## TXNRD1 – Thioredoxin reductase 1 in Chlorocebus sabaeus [A0A0D9S2E7]

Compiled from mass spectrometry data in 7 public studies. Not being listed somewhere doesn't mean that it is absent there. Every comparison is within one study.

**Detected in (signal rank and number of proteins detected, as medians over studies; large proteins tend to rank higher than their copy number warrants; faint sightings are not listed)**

- Vero E6 cells (Chlorocebus sabaeus with Severe acute respiratory syndrome coronavirus 2) | no. 660 of 2900 (6 studies, 270 to 1200)
- Vero E6 cells | no. 1600 of 5100 (2 studies, 1200 to 1900)
- COS-7 cells | no. 2500 of 7900 (1 study)